== Elavl2 – ELAV-like protein 2, Mus musculus ==

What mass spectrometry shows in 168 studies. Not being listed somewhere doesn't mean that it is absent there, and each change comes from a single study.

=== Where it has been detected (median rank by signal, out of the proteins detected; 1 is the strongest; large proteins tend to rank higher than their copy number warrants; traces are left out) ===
• mini-oocytes [no. 120 of 6000 (1 study)]
• full-grown oocytes [no. 360 of 4200 (1 study)]
• cortical cultures (Mus musculus with Human alphaherpesvirus 1) [no. 590 of 4100 (1 study)]
• hippocampal neurons [no. 860 of 8000 (1 study)]
• oocytes [no. 430 of 2000 (5 studies, 330 to 1600)]
• spermatocytes [no. 860 of 7000 (1 study)]
• hippocampal CA pyramidal cell layer [no. 650 of 3800 (1 study)]
• neuroblastoma tumor [no. 960 of 8200 (2 studies, 660 to 1300)]
• cortical cultures [no. 700 of 4200 (1 study)]
• thalamus [no. 1100 of 8800 (1 study)]
• hypothalamus [no. 980 of 6000 (5 studies, 680 to 1400)]
• midbrain [no. 920 of 5100 (1 study)]
• ventral tegmental area [no. 770 of 3200 (1 study)]
• Neuro-2a cells [no. 1000 of 5200 (4 studies, 320 to 1100)]
• cortico-hippocampal neurons [no. 930 of 3800 (1 study)]
• cortical neurons [no. 1100 of 5500 (5 studies, 380 to 2700)]
• motor cortex [no. 740 of 2100 (1 study)]
• brainstem [no. 1200 of 5000 (2 studies, 920 to 1400)]
• neocortex [no. 1300 of 5100 (1 study)]
• cultured hippocampal neurons [no. 1300 of 4400 (1 study)]
• MII oocytes [no. 1400 of 5200 (3 studies, 410 to 2500)]
• lung tumor [no. 1400 of 4400 (1 study)]
• primary neurons [no. 2100 of 9200 (1 study)]
• embryonic cerebral cortex [no. 1800 of 6200 (2 studies, 1300 to 2300)]
• cortex [no. 1500 of 4200 (1 study)]
• spermatogonia [no. 2000 of 7300 (1 study)]
• cerebral microvessels [no. 1200 of 2300 (1 study)]
• brain [no. 1900 of 5900 (28 studies, middle half 1500 to 2500)]
• cerebral cortex [no. 1900 of 5600 (10 studies, middle half 1100 to 2700)]
• spinal cord stem cell cultures [no. 2300 of 7700 (1 study)]
• spinal cord [no. 1500 of 3400 (4 studies, 1000 to 2800)]
• hippocampus [no. 1900 of 5000 (23 studies, middle half 1300 to 2600)]
• late 1-cell embryo [no. 2000 of 5200 (2 studies, 1600 to 2300)]
• hippocampal slice culture [no. 1100 of 1700 (1 study)]
• mixed forebrain culture [no. 1700 of 3300 (1 study)]
• retina [no. 2400 of 6100 (3 studies, 2200 to 3500)]
• embryo head [no. 2700 of 7400 (1 study)]
• testis [no. 2800 of 7800 (4 studies, 1700 to 5600)]
• pluripotent stem cells [no. 2700 of 7000 (1 study)]
• cerebellum [no. 2600 of 6000 (5 studies, 1200 to 3100)]
• prefrontal cortex [no. 2500 of 5100 (3 studies, 980 to 4000)]
• round spermatids [no. 3000 of 7000 (1 study)]
• head [no. 2800 of 5800 (1 study)]
• nucleus accumbens [no. 2800 of 5400 (1 study)]
• embryonic stem cells [no. 2800 of 5200 (13 studies, middle half 2200 to 2900)]
• striatum [no. 2900 of 5700 (5 studies, 1400 to 5800)]
• gastruloids [no. 2800 of 5000 (1 study)]
• CGR8 cells [no. 3100 of 6000 (1 study)]
• ovary [no. 3700 of 7900 (1 study)]
• NIH-3T3 cells [no. 3200 of 5700 (3 studies, 2400 to 3500)]
• MIN6 cells [no. 3600 of 5600 (2 studies, 1700 to 5500)]
• posterior presomitic mesoderm [no. 4200 of 7800 (1 study)]
• embryonic fibroblasts [no. 3900 of 6400 (3 studies, 2700 to 4200)]
• somites [no. 5200 of 7500 (1 study)]
• anterior presomitic mesoderm [no. 5200 of 7500 (1 study)]

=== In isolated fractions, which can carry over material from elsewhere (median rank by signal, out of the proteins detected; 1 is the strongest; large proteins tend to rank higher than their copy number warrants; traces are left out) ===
• Neuro-2a cells, insoluble fraction [no. 100 of 800 (1 study)]
• brain, RNA-bound proteins (XRNAX) [no. 96 of 670 (1 study)]
• forebrain excitatory neurons, nucleus [no. 180 of 2100 (1 study)]
• neocortex, polysomes [no. 220 of 2000 (1 study)]
• frontal cortex, synaptosomes [no. 370 of 3000 (1 study)]
• inferior colliculus, synaptosome-enriched P2 fraction [no. 510 of 4700 (1 study)]
• spinal cord, insoluble fraction [no. 600 of 3800 (1 study)]
• cortical cultures, culture medium [no. 490 of 2500 (1 study)]
• brain, nucleus [no. 630 of 3100 (1 study)]
• brain, pericentric heterochromatin [no. 640 of 2800 (1 study)]
• cortical cultures, culture medium (Mus musculus with Human alphaherpesvirus 1) [no. 620 of 2600 (1 study)]
• retina, membranes [no. 1100 of 4200 (1 study)]
• cerebral cortex, cytosol [no. 1500 of 8200 (1 study)]
• pluripotent stem cells, chromatin [no. 1500 of 5600 (1 study)]
• hippocampus, cytosol [no. 1700 of 7800 (1 study)]
• striatum, synaptosomes [no. 2200 of 7800 (1 study)]

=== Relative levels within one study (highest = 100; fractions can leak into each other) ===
• brain 100, kidney 38, liver 31
• late 1-cell embryo 100, MII oocytes 90, 4-cell embryo 38, late 2-cell embryo 35, down to blastocyst 14
• brain 100, liver 14, kidney 8

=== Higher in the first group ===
• mouse embryonic fibroblasts and early iPSC colonies during reprogramming with Yamanaka factors | day 3 vs day 0 of reprogramming, wild-type | 2.2× (n=3)
• cultured early preimplantation embryos of mice | cycloheximide (12 h) vs untreated (12 h) | 2.1× (n=2)
• chromatin purified by SPACE from 46C mouse embryonic stem cells | 2i + LIF medium vs serum + LIF medium | 1.8× (n=2)
• oocyte-like cells (mini-oocytes) induced in culture from mouse embryonic stem cells vs fully grown oocytes collected from ovaries of mice | 4F mini-oocytes (day 21) vs in vivo fully grown oocytes | 2.2× (n=3)
• oocyte-like cells (mini-oocytes) induced in culture from mouse embryonic stem cells vs fully grown oocytes collected from ovaries of mice | 8F mini-oocytes (day 21) vs in vivo fully grown oocytes | 2.1× (n=3)
• oocytes isolated from mouse ovaries | postnatal day 5 vs day 2 | 1.5× (n=6)
• sorted male germ cells from mouse testis | round spermatids vs late diplotene spermatocytes | 1.9× (n=3)

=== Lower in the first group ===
• brain of C57BL/6J mice | 4 weeks vs 1 week of age | 2.3× (n=9)
• mouse embryonic fibroblasts and early iPSC colonies during reprogramming with Yamanaka factors | CYLD-deficient vs wild-type, day 3 of reprogramming | 2.3× (n=3)
• mouse embryonic fibroblasts and early iPSC colonies during reprogramming with Yamanaka factors | CYLD-deficient vs wild-type, day 4 of reprogramming | 3.3× (n=3)
• cultured early preimplantation embryos of mice | untreated culture for 12 h vs 0 h | 2.9× (n=2)
• late 2-cell embryos of B6D2F1 mice vs late 1-cell embryos of B6D2F1 mice | late 2-cell embryos vs late 1-cell embryos | 3× (n=2)
• mouse oocytes and preimplantation embryos | late 2-cell embryo vs late 1-cell embryo | 2.8× (n=3)
• oocytes isolated from mouse ovaries | postnatal day 15 vs day 10 | 3.2× (n=6)
• sorted male germ cells from mouse testis | early pachytene vs zygotene spermatocytes | 1.8× (n=3)

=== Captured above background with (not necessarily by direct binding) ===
• RNA-bound peptides from brain cells of 12-week-old wild-type and R6/2 Huntington's disease model mice | UV cross-linked vs non-cross-linked, wild type | 280× (n=5)
• RNA-bound peptides from brain cells of 12-week-old wild-type and R6/2 Huntington's disease model mice | UV cross-linked vs non-cross-linked, R6/2 model | 450× (n=5)
• affinity pull-downs from cultured mouse cells | FUS pull-down vs control pull-down | 11× (n=4)
• anti-KLF5 and control IgG immunoprecipitations from mouse E14 embryonic stem cells | KLF5 antibody pull-down vs IgG control | quantified only in ESC KLF5 (n=3)
• co-immunoprecipitations from mouse N2A cells expressing HA-tagged human SFPQ variants or empty vector | wild-type SFPQ pull-down vs empty vector | 3.8× (n=4)
• co-immunoprecipitations from mouse N2A cells expressing HA-tagged human SFPQ variants or empty vector | altSFPQ pull-down vs empty vector | 3.5× (n=4)
• co-immunoprecipitations from mouse N2A cells expressing HA-tagged human SFPQ variants or empty vector | NLS-truncated SFPQ pull-down vs empty vector | 3× (n=4)
• co-immunoprecipitations from mouse N2A cells expressing HA-tagged human SFPQ variants or empty vector | wild-type SFPQ pull-down vs empty vector, both under oxidative stress | 2.2× (n=4)
• co-immunoprecipitations from mouse N2A cells expressing HA-tagged human SFPQ variants or empty vector | NLS-truncated SFPQ pull-down vs empty vector, both under oxidative stress | 2× (n=4)
• anti-KLF5 and control IgG immunoprecipitations from mouse trophoblast stem cells | KLF5 antibody pull-down vs IgG control | quantified only in TSC KLF5 (n=3)

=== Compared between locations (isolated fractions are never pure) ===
• Mus musculus | GFP-positive interneurons vs GFP-negative cells, both from sham mice | 8.4× higher (n=6)
• Mus musculus | GFP-positive interneurons vs GFP-negative cells, both sham | quantified only in GFP+ sham (n=6)
• Mus musculus nucleus | oligodendrocyte nuclei vs neuronal nuclei | 3.5× lower (n=4)
• Mus musculus | dentate gyrus granule cells vs CA pyramidal cells | 11× lower (n=2)
• Mus musculus | kidney vs brain | 2.6× lower (n=2)
• Mus musculus | kidney vs brain | 13× lower (n=2)
• Mus musculus | liver vs brain | 3.2× lower (n=2)
• Mus musculus | liver vs brain | 7.4× lower (n=2)
• mouse neural stem cells | nucleus vs whole cell input | 1.6× higher (n=4)

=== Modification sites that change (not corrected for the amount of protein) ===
• S221 phosphorylation (Q60899): mouse embryonic stem cells grown in SILAC medium | etoposide (0.5 µM, 4 h) vs untreated | 1.9× lower (n=2)